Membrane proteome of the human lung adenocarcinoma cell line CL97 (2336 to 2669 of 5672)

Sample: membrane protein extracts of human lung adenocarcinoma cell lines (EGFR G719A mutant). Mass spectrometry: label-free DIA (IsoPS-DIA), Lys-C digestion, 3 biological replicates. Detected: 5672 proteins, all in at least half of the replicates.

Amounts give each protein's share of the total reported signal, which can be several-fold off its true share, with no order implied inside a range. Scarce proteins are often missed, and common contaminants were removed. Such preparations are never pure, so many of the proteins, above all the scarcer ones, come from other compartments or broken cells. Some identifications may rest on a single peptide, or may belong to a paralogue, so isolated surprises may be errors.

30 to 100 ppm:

| Gene | Description | Known location |
| --- | --- | --- |
| AAR2 | Protein AAR2 homolog |  |
| ABCA1 | Phospholipid-transporting ATPase ABCA1 | cell membrane and endosome |
| ABCB8 | Mitochondrial potassium channel ATP-binding subunit | mitochondrion |
| ABR | Active breakpoint cluster region-related protein | cell projection and dendritic spine |
| ACAA1 | 3-ketoacyl-CoA thiolase, peroxisomal | peroxisome |
| ACACA | Acetyl-CoA carboxylase 1 | cytoplasm and cytosol |
| ACAD8 | Isobutyryl-CoA dehydrogenase, mitochondrial | mitochondrion |
| ACOT8 | Acyl-coenzyme A thioesterase 8 | peroxisome |
| ACTR3 | Actin-related protein 3 | cytoplasm and cytoskeleton |
| ADH5 | Alcohol dehydrogenase class-3 | cytoplasm |
| AHR | Aryl hydrocarbon receptor | cytoplasm and nucleus |
| AK2 | Adenylate kinase 2, mitochondrial | mitochondrion |
| AK4 | Adenylate kinase 4, mitochondrial | mitochondrion |
| AKR1C3 | Aldo-keto reductase family 1 member C3 | cytoplasm |
| ALDH9A1 | 4-trimethylaminobutyraldehyde dehydrogenase | cytoplasm and cytosol |
| ALDOC | Fructose-bisphosphate aldolase C |  |
| ALG10 | Dol-P-Glc:Glc(2)Man(9)GlcNAc(2)-PP-Dol alpha-1,2-glucosyltransferase | endoplasmic reticulum |
| ALG6 | Dolichyl pyrophosphate Man9GlcNAc2 alpha-1,3-glucosyltransferase | endoplasmic reticulum |
| ANP32B | Acidic leucine-rich nuclear phosphoprotein 32 family member B | nucleus and cytoplasm |
| ANXA13 | Annexin A13 | apical cell membrane and cell membrane |
| APEH | Acylamino-acid-releasing enzyme | cytoplasm |
| ARL15 | ADP-ribosylation factor-like protein 15 |  |
| ARPC5L | Actin-related protein 2/3 complex subunit 5-like protein | cytoplasm and cytoskeleton |
| ARSK | Arylsulfatase K | secreted and lysosome |
| AVL9 | Late secretory pathway protein AVL9 homolog | recycling endosome and membrane |
| B4GALT6 | Beta-1,4-galactosyltransferase 6 | Golgi |
| B4GAT1 | Beta-1,4-glucuronyltransferase 1 | Golgi |
| BLZF1 | Golgin-45 | Golgi and nucleus |
| BMPR2 | Bone morphogenetic protein receptor type-2 | cell membrane |
| BTF3 | Transcription factor BTF3 | cytoplasm and nucleus |
| CAD | Multifunctional protein CAD | cytoplasm and nucleus |
| CALD1 | Caldesmon | cytoplasm and cytoskeleton |
| CAPG | Macrophage-capping protein | nucleus and cytoplasm |
| CBR1 | Carbonyl reductase [NADPH] 1 | cytoplasm |
| CCAR2 | Cell cycle and apoptosis regulator protein 2 | nucleus and cytoplasm |
| CCM2 | Cerebral cavernous malformations 2 protein | cytoplasm |
| CCNK | Cyclin-K | nucleus |
| CCZ1B/CCZ1 | Vacuolar fusion protein CCZ1 homolog B | lysosome |
| CDC42BPB | Serine/threonine-protein kinase MRCK beta | cytoplasm and cell membrane |
| CHID1 | Chitinase domain-containing protein 1 | secreted and lysosome |
| CHLSN | Protein cholesin | secreted |
| CKMT1A | Creatine kinase U-type, mitochondrial | mitochondrion |
| CLASP1 | CLIP-associating protein 1 | cytoplasm and cytoskeleton |
| CNST | Consortin | cell membrane and Golgi |
| COMMD4 | COMM domain-containing protein 4 | cytoplasm and nucleus |
| COPZ1 | Coatomer subunit zeta-1 | cytoplasm and Golgi |
| COX5A | Cytochrome c oxidase subunit 5A, mitochondrial | mitochondrion |
| CPNE5 | Copine-5 | perikaryon and cell projection |
| CRIP1 | Cysteine-rich protein 1 |  |
| CSNK1A1 | Casein kinase I isoform alpha | cytoplasm and cytoskeleton |
| CSNK1G2 | Casein kinase I isoform gamma-2 | cytoplasm and cell cortex |
| CSNK2A1 | Casein kinase II subunit alpha | nucleus |
| CSRP1 | Cysteine and glycine-rich protein 1 | nucleus |
| CTSL3P | Putative inactive cathepsin L-like protein CTSL3P |  |
| CYBC1 | Cytochrome b-245 chaperone 1 | endoplasmic reticulum |
| CYP3A5 | Cytochrome P450 3A5 | endoplasmic reticulum and microsome membrane |
| DAPK1 | Death-associated protein kinase 1 | cytoplasm and cytoskeleton |
| DDX41 | Probable ATP-dependent RNA helicase DDX41 | nucleus and cytoplasm |
| DHFR | Dihydrofolate reductase | mitochondrion and cytoplasm |
| DIP2B | Disco-interacting protein 2 homolog B | cell projection and dendrite |
| DKK3 | Dickkopf-related protein 3 | secreted |
| DNAJC3 | DnaJ homolog subfamily C member 3 | endoplasmic reticulum |
| DNM1 | Dynamin-1 | cell membrane and membrane |
| DNM1L | Dynamin-1-like protein | cytoplasm and cytosol |
| DOCK5 | Dedicator of cytokinesis protein 5 | cytoplasm and cell membrane |
| ECI1 | Enoyl-CoA delta isomerase 1, mitochondrial | mitochondrion |
| EFCAB13 | EF-hand calcium-binding domain-containing protein 13 |  |
| EFHD2 | EF-hand domain-containing protein D2 | membrane raft |
| EIF1B/EIF1 | Eukaryotic translation initiation factor 1b |  |
| EIF2AK3 | Eukaryotic translation initiation factor 2-alpha kinase 3 | endoplasmic reticulum |
| EIF2S1 | Eukaryotic translation initiation factor 2 subunit 1 | cytoplasm and stress granule |
| EIF3D | Eukaryotic translation initiation factor 3 subunit D | cytoplasm |
| EIF3E | Eukaryotic translation initiation factor 3 subunit E | cytoplasm and nucleus |
| EIF3J | Eukaryotic translation initiation factor 3 subunit J | cytoplasm |
| EIF3K | Eukaryotic translation initiation factor 3 subunit K | nucleus and cytoplasm |
| EIF4E | Eukaryotic translation initiation factor 4E | cytoplasm and p-body |
| ELFN2 | Protein phosphatase 1 regulatory subunit 29 | membrane |
| ELOVL7 | Very long chain fatty acid elongase 7 | endoplasmic reticulum |
| EML4 | Echinoderm microtubule-associated protein-like 4 | cytoplasm and cytoskeleton |
| ENG | Endoglin | cell membrane |
| EXOC6B | Exocyst complex component 6B |  |
| FA2H | Fatty acid 2-hydroxylase | endoplasmic reticulum and microsome membrane |
| FABP7 | Fatty acid-binding protein, brain | cytoplasm |
| FAH | Fumarylacetoacetase |  |
| FARSA | Phenylalanine--tRNA ligase alpha subunit | cytoplasm |
| FBXO2 | F-box only protein 2 | cytoplasm and microsome membrane |
| FRMD5 | FERM domain-containing protein 5 | membrane and cell junction |
| FTH1 | Ferritin heavy chain | cytoplasm and lysosome |
| GALNT6 | Polypeptide N-acetylgalactosaminyltransferase 6 | Golgi |
| GATD3 | Glutamine amidotransferase-like class 1 domain-containing protein 3, mitochondrial | mitochondrion |
| GDAP1 | Ganglioside-induced differentiation-associated protein 1 | mitochondrion and cytoplasm |
| GEMIN5 | Gem-associated protein 5 | nucleus and nucleoplasm |
| GET3 | ATPase GET3 | cytoplasm and endoplasmic reticulum |
| GGCX | Vitamin K-dependent gamma-carboxylase | endoplasmic reticulum |
| GGH | Gamma-glutamyl hydrolase | secreted and extracellular space |
| GNL3L | Guanine nucleotide-binding protein-like 3-like protein | nucleus and nucleolus |
| GPD1L | Glycerol-3-phosphate dehydrogenase 1-like protein | cytoplasm |
| GPR39 | G-protein coupled receptor 39 | cell membrane |
| GRHPR | Glyoxylate reductase/hydroxypyruvate reductase |  |
| GRN | Progranulin | secreted and lysosome |
| GSK3A | Glycogen synthase kinase-3 alpha |  |
| GSR | Glutathione reductase, mitochondrial | mitochondrion and cytoplasm |
| HACD1 | Very-long-chain (3R)-3-hydroxyacyl-CoA dehydratase 1 | endoplasmic reticulum |
| HAGH | Hydroxyacylglutathione hydrolase, mitochondrial | mitochondrion and cytoplasm |
| HSPA13 | Heat shock 70 kDa protein 13 | microsome and endoplasmic reticulum |
| HSPA4L | Heat shock 70 kDa protein 4L | cytoplasm and nucleus |
| HTRA1 | Serine protease HTRA1 | cell membrane and secreted |
| HYCC1 | Hyccin | cytoplasm and cytosol |
| IFNGR1 | Interferon gamma receptor 1 | cell membrane |
| IFNGR2 | Interferon gamma receptor 2 | cell membrane and cytoplasmic vesicle membrane |
| IFRD1 | Interferon-related developmental regulator 1 |  |
| ITCH | E3 ubiquitin-protein ligase Itchy homolog | cell membrane and cytoplasm |
| ITPA | Inosine triphosphate pyrophosphatase | cytoplasm |
| JKAMP | JNK1/MAPK8-associated membrane protein | endoplasmic reticulum |
| LAMA3 | Laminin subunit alpha-3 | secreted and extracellular space |
| LGR4 | Leucine-rich repeat-containing G-protein coupled receptor 4 | cell membrane |
| LHFPL4 | LHFPL tetraspan subfamily member 4 protein | cell projection and dendrite |
| LRP5 | Low-density lipoprotein receptor-related protein 5 | membrane and endoplasmic reticulum |
| LSG1 | Large subunit GTPase 1 homolog | cytoplasm and endoplasmic reticulum |
| LTN1 | E3 ubiquitin-protein ligase listerin | cytoplasm and cytosol |
| MANF | Mesencephalic astrocyte-derived neurotrophic factor | secreted and endoplasmic reticulum |
| MAOB | Amine oxidase [flavin-containing] B | mitochondrion |
| MAPK13 | Mitogen-activated protein kinase 13 |  |
| MAPK9 | Mitogen-activated protein kinase 9 | cytoplasm and nucleus |
| MARCHF6 | E3 ubiquitin-protein ligase MARCHF6 | endoplasmic reticulum |
| MCM6 | DNA replication licensing factor MCM6 | nucleus and chromosome |
| MCTP2 | Multiple C2 and transmembrane domain-containing protein 2 | membrane |
| MEAK7 | MTOR-associated protein MEAK7 | membrane and cytoplasm |
| MFN1 | Mitofusin-1 | mitochondrion and cytoplasm |
| MGLL | Monoglyceride lipase | cytoplasm and cytosol |
| MOB1B/MOB1A | MOB kinase activator 1B | cytoplasm and nucleus |
| MON2 | Protein MON2 homolog | early endosome membrane |
| MPRIP | Myosin phosphatase Rho-interacting protein | cytoplasm and cytoskeleton |
| MRAS | Ras-related protein M-Ras | cell membrane |
| MRPL1 | Large ribosomal subunit protein uL1m | mitochondrion |
| MRPL28 | Large ribosomal subunit protein bL28m | mitochondrion |
| MRPL38 | Large ribosomal subunit protein mL38 | mitochondrion |
| MRPL46 | Large ribosomal subunit protein mL46 | mitochondrion |
| MRPS9 | Small ribosomal subunit protein uS9m | mitochondrion |
| MSH2 | DNA mismatch repair protein Msh2 | nucleus and chromosome |
| MSH3 | DNA mismatch repair protein Msh3 |  |
| MT-CO1 | Cytochrome c oxidase subunit 1 | mitochondrion |
| MT-ND1 | NADH-ubiquinone oxidoreductase chain 1 | mitochondrion |
| MT-ND2 | NADH-ubiquinone oxidoreductase chain 2 | mitochondrion |
| MTG1 | Mitochondrial ribosome-associated GTPase 1 | mitochondrion |
| MUL1 | Mitochondrial ubiquitin ligase activator of NFKB 1 | mitochondrion and peroxisome |
| MYO10 | Unconventional myosin-X | cytoplasm and cytosol |
| NAA20 | N-alpha-acetyltransferase 20 | cytoplasm and nucleus |
| NANS | N-acetylneuraminate-9-phosphate synthase |  |
| NAPSA | Napsin-A | secreted |
| NCAPD2 | Condensin complex subunit 1 | nucleus and cytoplasm |
| NDUFS1 | NADH-ubiquinone oxidoreductase 75 kDa subunit, mitochondrial | mitochondrion |
| NENF | Neudesin | secreted and extracellular space |
| NF1 | Neurofibromin | nucleus and nucleolus |
| NHLRC3 | NHL repeat-containing protein 3 | secreted |
| NOC3L | Nucleolar complex protein 3 homolog | nucleus and nucleolus |
| NOL7 | U3 small nucleolar RNA-associated protein NOL7 | nucleus and nucleolus |
| NOP2 | 28S rRNA (cytosine(4447)-C(5))-methyltransferase | nucleus and nucleolus |
| NOP53 | Ribosome biogenesis protein NOP53 | nucleus and nucleolus |
| NPY4R2/NPY4R | Neuropeptide Y receptor type 4-2 | cell membrane |
| NUMA1 | Nuclear mitotic apparatus protein 1 | nucleus and nucleoplasm |
| OCRL | Inositol polyphosphate 5-phosphatase OCRL | cytoplasmic vesicle and phagosome membrane |
| P2RX4 | P2X purinoceptor 4 | cell membrane and lysosome |
| PABPC4 | Polyadenylate-binding protein 4 | cytoplasm |
| PACC1 | Proton-activated chloride channel | cell membrane |
| PACSIN3 | Protein kinase C and casein kinase substrate in neurons protein 3 | cytoplasm and cell membrane |
| PAK1IP1 | p21-activated protein kinase-interacting protein 1 | nucleus and nucleolus |
| PAK4 | Serine/threonine-protein kinase PAK 4 | cytoplasm |
| PCDH7 | Protocadherin-7 | cell membrane |
| PCNA | Proliferating cell nuclear antigen | nucleus |
| PDS5A | Sister chromatid cohesion protein PDS5 homolog A | nucleus |
| PES1 | Pescadillo homolog | nucleus and nucleolus |
| PGP | Glycerol-3-phosphate phosphatase |  |
| PGRMC2 | Membrane-associated progesterone receptor component 2 | membrane and nucleus |
| PIP4K2A | Phosphatidylinositol 5-phosphate 4-kinase type-2 alpha | cell membrane and nucleus |
| PIPSL | Putative PIP5K1A and PSMD4-like protein | cytoplasm |
| PLA2G4A | Cytosolic phospholipase A2 | cytoplasm and Golgi |
| PLCB3 | 1-phosphatidylinositol 4,5-bisphosphate phosphodiesterase beta-3 | cytoplasm and membrane |
| PLOD3 | Multifunctional procollagen lysine hydroxylase and glycosyltransferase LH3 | rough endoplasmic reticulum and endoplasmic reticulum |
| PMVK | Phosphomevalonate kinase | cytoplasm and cytosol |
| PNO1 | RNA-binding protein PNO1 | nucleus and nucleolus |
| PODXL2 | Podocalyxin-like protein 2 | membrane |
| POLE3 | DNA polymerase epsilon subunit 3 | nucleus |
| POLR1A | DNA-directed RNA polymerase I subunit RPA1 | nucleus and nucleolus |
| PPP2R5A | Serine/threonine-protein phosphatase 2A 56 kDa regulatory subunit alpha isoform | cytoplasm and nucleus |
| PRKAA1 | 5'-AMP-activated protein kinase catalytic subunit alpha-1 | cytoplasm and nucleus |
| PRP4K | Serine/threonine-protein kinase PRP4 homolog | nucleus and chromosome |
| PRRC2C | Protein PRRC2C | cytoplasm and stress granule |
| PSMB2 | Proteasome subunit beta type-2 | cytoplasm and nucleus |
| PSMB8 | Proteasome subunit beta type-8 | cytoplasm and nucleus |
| PSMD1 | 26S proteasome non-ATPase regulatory subunit 1 |  |
| PSMD4 | 26S proteasome non-ATPase regulatory subunit 4 |  |
| PSMD6 | 26S proteasome non-ATPase regulatory subunit 6 |  |
| PTCD3 | Small ribosomal subunit protein mS39 | mitochondrion |
| PWP2 | Periodic tryptophan protein 2 homolog | nucleus and nucleolus |
| PXDN | Peroxidasin homolog | secreted and extracellular space |
| RAD50 | DNA repair protein RAD50 | nucleus and chromosome |
| RBM12 | RNA-binding protein 12 | nucleus |
| RDH14 | Retinol dehydrogenase 14 |  |
| REXO4 | RNA exonuclease 4 | nucleus and nucleolus |
| RIC8A | Chaperone Ric-8A | cytoplasm and cell cortex |
| RMND1 | Required for meiotic nuclear division protein 1 homolog | mitochondrion |
| RNF149 | E3 ubiquitin-protein ligase RNF149 | membrane |
| RNF185 | E3 ubiquitin-protein ligase RNF185 | mitochondrion and endoplasmic reticulum |
| RNPS1 | RNA-binding protein with serine-rich domain 1 | nucleus and cytoplasm |
| RPA1 | Replication protein A 70 kDa DNA-binding subunit | nucleus and pml body |
| RPL39/RPL39P5 | Large ribosomal subunit protein eL39 | cytoplasm |
| RRP1 | Ribosomal RNA processing protein 1 homolog A | nucleus and nucleolus |
| SCP2 | Sterol carrier protein 2 | peroxisome and cytoplasm |
| SCYL2 | SCY1-like protein 2 | cytoplasmic vesicle and clathrin-coated vesicle |
| SDF2L1 | Stromal cell-derived factor 2-like protein 1 | endoplasmic reticulum |
| SDHA | Succinate dehydrogenase [ubiquinone] flavoprotein subunit, mitochondrial | mitochondrion |
| SDHB | Succinate dehydrogenase [ubiquinone] iron-sulfur subunit, mitochondrial | mitochondrion |
| SDHC | Succinate dehydrogenase cytochrome b560 subunit, mitochondrial | mitochondrion |
| SEC23B | Protein transport protein Sec23B | cytoplasmic vesicle and copii-coated vesicle membrane |
| SEC24C | Protein transport protein Sec24C | cytoplasmic vesicle and copii-coated vesicle membrane |
| SEC61B | Protein transport protein Sec61 subunit beta | endoplasmic reticulum |
| SELENOS | Selenoprotein S | endoplasmic reticulum and cytoplasm |
| SERPINE1 | Plasminogen activator inhibitor 1 | secreted |
| SIPA1L3 | Signal-induced proliferation-associated 1-like protein 3 | apical cell membrane |
| SLC12A4 | Solute carrier family 12 member 4 | cell membrane |
| SLC22A23 | Solute carrier family 22 member 23 | membrane |
| SLC25A25 | Mitochondrial adenyl nucleotide antiporter SLC25A25 | mitochondrion |
| SLC35D2 | Nucleotide sugar transporter SLC35D2 | Golgi |
| SLC44A2 | Choline transporter-like protein 2 | cell membrane and mitochondrion |
| SLIRP | SRA stem-loop-interacting RNA-binding protein, mitochondrial | mitochondrion and nucleus |
| SMAD3 | Mothers against decapentaplegic homolog 3 | cytoplasm and nucleus |
| SMCHD1 | Structural maintenance of chromosomes flexible hinge domain-containing protein 1 | chromosome |
| SMPD4 | Sphingomyelin phosphodiesterase 4 | endoplasmic reticulum and Golgi |
| SNRPA | U1 small nuclear ribonucleoprotein A | nucleus |
| SNX17 | Sorting nexin-17 | cytoplasm and early endosome |
| SNX2 | Sorting nexin-2 | early endosome membrane and cell projection |
| SPART | Spartin | cytoplasm and midbody |
| SQLE | Squalene monooxygenase | microsome membrane and endoplasmic reticulum |
| SREBF1 | Sterol regulatory element-binding protein 1 | endoplasmic reticulum and Golgi |
| SREBF2 | Sterol regulatory element-binding protein 2 | endoplasmic reticulum and Golgi |
| SRM | Spermidine synthase |  |
| SRRM2 | Serine/arginine repetitive matrix protein 2 | nucleus |
| SSB | Lupus La protein | nucleus |
| ST3GAL2 | CMP-N-acetylneuraminate-beta-galactosamide-alpha-2,3-sialyltransferase 2 | Golgi and secreted |
| ST6GALNAC2 | Alpha-N-acetylgalactosaminide alpha-2,6-sialyltransferase 2 | Golgi |
| STAG2 | Cohesin subunit SA-2 | nucleus and chromosome |
| STK10 | Serine/threonine-protein kinase 10 | cell membrane |
| STX2 | Syntaxin-2 | membrane |
| STXBP1 | Syntaxin-binding protein 1 | cytoplasm and cytosol |
| SUGP2 | SURP and G-patch domain-containing protein 2 | nucleus |
| SUN2 | SUN domain-containing protein 2 | nucleus and endosome membrane |
| SURF6 | Surfeit locus protein 6 | nucleus and nucleoplasm |
| SYNPO2L | Synaptopodin 2-like protein | cytoplasm and cytoskeleton |
| TAF15 | TATA-binding protein-associated factor 2N | nucleus and cytoplasm |
| TARS2 | Threonine--tRNA ligase, mitochondrial | mitochondrion |
| TBK1 | Serine/threonine-protein kinase TBK1 | cytoplasm |
| TES | Testin | cytoplasm and cell junction |
| TIMM13 | Mitochondrial import inner membrane translocase subunit Tim13 | mitochondrion |
| TIMM29 | Mitochondrial import inner membrane translocase subunit Tim29 | mitochondrion |
| TJP2 | Tight junction protein 2 | cell junction and adherens junction |
| TLE1 | Transducin-like enhancer protein 1 | nucleus |
| TM7SF3 | Transmembrane 7 superfamily member 3 | cell membrane |
| TMCC1 | Transmembrane and coiled-coil domains protein 1 | endoplasmic reticulum |
| TMED1 | Transmembrane emp24 domain-containing protein 1 | cell membrane and endoplasmic reticulum |
| TMEM106A | Transmembrane protein 106A | cell membrane |
| TMEM11 | Transmembrane protein 11, mitochondrial | mitochondrion |
| TMEM208 | Transmembrane protein 208 | endoplasmic reticulum |
| TMOD3 | Tropomodulin-3 | cytoplasm and cytoskeleton |
| TNFRSF21 | Tumor necrosis factor receptor superfamily member 21 | cell membrane |
| TPBG | Trophoblast glycoprotein | cell membrane |
| TPR | Nucleoprotein TPR | nucleus and nuclear pore complex |
| TRABD | TraB domain-containing protein |  |
| TRAM1 | Translocating chain-associated membrane protein 1 | endoplasmic reticulum |
| TRIM47 | E3 ubiquitin-protein ligase TRIM47 | cytoplasm and nucleus |
| TRIP12 | E3 ubiquitin-protein ligase TRIP12 | nucleus and nucleoplasm |
| TRPM7 | Transient receptor potential cation channel subfamily M member 7 | cell membrane and cytoplasmic vesicle membrane |
| TSC22D2 | TSC22 domain family protein 2 |  |
| TUBG1 | Tubulin gamma-1 chain | cytoplasm and cytoskeleton |
| UBAC1 | Ubiquitin-associated domain-containing protein 1 | cytoplasm |
| UBAC2 | Ubiquitin-associated domain-containing protein 2 | endoplasmic reticulum |
| UBE2J2 | Ubiquitin-conjugating enzyme E2 J2 | endoplasmic reticulum |
| UBE2L3 | Ubiquitin-conjugating enzyme E2 L3 | nucleus and cytoplasm |
| UBE2V1 | Ubiquitin-conjugating enzyme E2 variant 1 | nucleus |
| UBR4 | E3 ubiquitin-protein ligase UBR4 | cytoplasm and cytoskeleton |
| UQCC1 | Ubiquinol-cytochrome c reductase complex assembly factor 1 | mitochondrion and cytoplasmic vesicle |
| UQCC6 | Ubiquinol-cytochrome c reductase complex assembly factor 6 | mitochondrion |
| UTP20 | Small subunit processome component 20 homolog | nucleus and nucleolus |
| VPS13C | Intermembrane lipid transfer protein VPS13C | mitochondrion and lipid droplet |
| VPS18 | Vacuolar protein sorting-associated protein 18 homolog | late endosome membrane and lysosome |
| VPS35L | VPS35 endosomal protein-sorting factor-like | membrane and endosome |
| VPS41 | Vacuolar protein sorting-associated protein 41 homolog | endosome membrane and late endosome membrane |
| VPS51 | Vacuolar protein sorting-associated protein 51 homolog | Golgi and recycling endosome |
| WDR43 | WD repeat-containing protein 43 | nucleus and nucleolus |
| ZC3HAV1 | Zinc finger CCCH-type antiviral protein 1 | cytoplasm and nucleus |
| ZFYVE1 | Zinc finger FYVE domain-containing protein 1 | Golgi and endoplasmic reticulum |

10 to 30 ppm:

| Gene name | Protein | Known location |
| --- | --- | --- |
| AP1S2 | AP-1 complex subunit sigma-2 | Golgi and cytoplasmic vesicle membrane |
| ATPAF1 | ATP synthase mitochondrial F1 complex assembly factor 1 | mitochondrion |
| BET1L | BET1-like protein | Golgi |
| BROX | BRO1 domain-containing protein BROX | nucleus |
| CBX3 | Chromobox protein homolog 3 | nucleus |
| CCNB2 | G2/mitotic-specific cyclin-B2 |  |
| CD276 | CD276 antigen | membrane |
| DIPK2A | Divergent protein kinase domain 2A | cytoplasmic vesicle and copi-coated vesicle |
| DKC1 | H/ACA ribonucleoprotein complex subunit DKC1 | nucleus and nucleolus |
| EIF3M | Eukaryotic translation initiation factor 3 subunit M | cytoplasm |
| EIF4A2 | Eukaryotic initiation factor 4A-II |  |
| FAM50A | Protein FAM50A | nucleus |
| FAM98B | Protein FAM98B | nucleus and cytoplasm |
| GABARAPL1 | Gamma-aminobutyric acid receptor-associated protein-like 1 | cytoplasmic vesicle and autophagosome |
| GOLGA4 | Golgin subfamily A member 4 | cytoplasm and Golgi |
| HBS1L | HBS1-like protein | cytoplasm |
| HEXA | Beta-hexosaminidase subunit alpha | lysosome |
| IDE | Insulin-degrading enzyme | cytoplasm and cytosol |
| LRRC1 | Leucine-rich repeat-containing protein 1 | cytoplasm and membrane |
| MCCC1 | Methylcrotonoyl-CoA carboxylase subunit alpha, mitochondrial | mitochondrion |
| MICU2 | Calcium uptake protein 2, mitochondrial | mitochondrion |
| MYO5A | Unconventional myosin-Va |  |
| NDUFB1 | NADH dehydrogenase [ubiquinone] 1 beta subcomplex subunit 1 | mitochondrion |
| PDPK1 | 3-phosphoinositide-dependent protein kinase 1 | cytoplasm and nucleus |
| PRC1 | Protein regulator of cytokinesis 1 | nucleus and cytoplasm |
| PRKCD | Protein kinase C delta type | cytoplasm and perinuclear region |
| RAB11FIP1 | Rab11 family-interacting protein 1 | recycling endosome and cytoplasmic vesicle |
| RAP1GAP | Rap1 GTPase-activating protein 1 | Golgi |
| RAP2C | Ras-related protein Rap-2c | cytoplasm and recycling endosome membrane |
| SLC38A2 | Sodium-coupled neutral amino acid symporter 2 | cell membrane |
| SLC7A11 | Cystine/glutamate transporter | cell membrane and cell projection |
| SLC9A4/SLC9A2 | Sodium/hydrogen exchanger 4 | basolateral cell membrane and apical cell membrane |
| SNX1 | Sorting nexin-1 | endosome membrane and Golgi |
| SRSF9 | Serine/arginine-rich splicing factor 9 | nucleus |
| TFAM | Transcription factor A, mitochondrial | mitochondrion |
| TMEM104 | Transmembrane protein 104 | membrane |
| TRIM16 | Tripartite motif-containing protein 16 | cytoplasm |
| TSC2 | Tuberin | lysosome and cytoplasm |
| TSG101 | Tumor susceptibility gene 101 protein | cytoplasm and early endosome membrane |
| USP33 | Ubiquitin carboxyl-terminal hydrolase 33 | cytoplasm and perinuclear region |
| USP39 | Ubiquitin carboxyl-terminal hydrolase 39 | nucleus |
| WDR36 | WD repeat-containing protein 36 | nucleus and nucleolus |
| ZNRF3 | E3 ubiquitin-protein ligase ZNRF3 | cell membrane |